**Saccharomyces cerevisiae SSN3, Meiotic mRNA stability protein kinase SSN3 [P39073]**

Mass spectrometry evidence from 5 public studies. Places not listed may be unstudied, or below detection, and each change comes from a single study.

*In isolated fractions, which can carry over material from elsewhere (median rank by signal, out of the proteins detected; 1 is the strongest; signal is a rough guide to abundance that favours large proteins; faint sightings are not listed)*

* cultured cells, 78,000 g pellet — rank 130 of 2800 (1 study)
* cultured cells, 24,000 g pellet — rank 170 of 3400 (1 study)
* cultured cells, 12,000 g pellet — rank 200 of 3600 (1 study)
* cultured cells, 1,000 g pellet — rank 270 of 3900 (1 study)
* cultured cells, cytosol — rank 290 of 2600 (1 study)
* cultured cells, 3,000 g pellet — rank 360 of 3900 (1 study)
* cultured cells, 6,000 g pellet — rank 430 of 4000 (1 study)
* cultured cells, mitochondria — rank 750 of 3000 (1 study)

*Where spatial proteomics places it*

* nucleus — yeast cells

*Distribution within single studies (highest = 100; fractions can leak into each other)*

* fractions of cultured cells: 78,000 g pellet 100, 24,000 g pellet 56, 1,000 g pellet 43, 12,000 g pellet 40, down to 6,000 g pellet 21

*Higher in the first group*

* rrp6 deletion vs wild type, both naive — Saccharomyces cerevisiae BY4741 rrp6 deletion cells vs Saccharomyces cerevisiae BY4741 wild-type cells — 2.8-fold (n=4)

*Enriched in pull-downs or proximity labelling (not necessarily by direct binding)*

* FLAG-tagged Jlp2 pull-down vs HA-tagged Jlp2 control — anti-FLAG pull-downs from Saccharomyces cerevisiae cells — 8.2-fold (n=4)

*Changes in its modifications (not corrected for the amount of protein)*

* T149 phosphorylation (P39073): 8 days of starvation vs exponential growth, both untreated — Saccharomyces cerevisiae cells grown in SD medium — 10-fold higher (n=3)